# MAPK14 Mitogen-activated protein kinase 14 in Sus scrofa

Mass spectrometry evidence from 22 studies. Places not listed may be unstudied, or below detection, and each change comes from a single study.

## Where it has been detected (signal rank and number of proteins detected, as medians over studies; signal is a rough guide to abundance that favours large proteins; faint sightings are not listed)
• blood plasma  #460 of 1000 (1 study)
• peripheral blood mononuclear cells  #800 of 2800 (1 study)
• airway leukocytes  #910 of 2400 (1 study)
• left atrium  #1400 of 5200 (1 study)
• granulosa cells  #1200 of 3700 (2 studies, 920 to 1600)
• right ventricle  #1500 of 5000 (1 study)
• right atrium  #1500 of 5200 (1 study)
• pancreatic ductal organoids  #1900 of 8300 (1 study)
• left ventricle  #1600 of 5000 (1 study)
• lung  #1500 of 4200 (2 studies, 1400 to 1600)
• skeletal muscle  #1400 of 3000 (1 study)
• lung lower lobe  #1500 of 3200 (1 study)
• cecum  #1600 of 3500 (1 study)
• kidney  #1600 of 3300 (1 study)
• lung  #1500 of 2800 (2 studies, 590 to 2400)
• longissimus dorsi muscle  #2100 of 5100 (1 study)
• lung upper lobe  #1600 of 2900 (1 study)
• anterior pituitary cells  #2500 of 6400 (1 study)
• heart  #1500 of 2400 (1 study)
• liver  #2500 of 5600 (1 study)
• pancreas  #2900 of 6500 (2 studies, 2300 to 3600)
• proximal colon  #2200 of 3500 (1 study)
• pituitary gland  #3500 of 6400 (1 study)

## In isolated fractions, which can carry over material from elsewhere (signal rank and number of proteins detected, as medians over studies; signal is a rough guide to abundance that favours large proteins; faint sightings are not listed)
• breast, decellularized extracellular matrix  #200 of 1300 (1 study)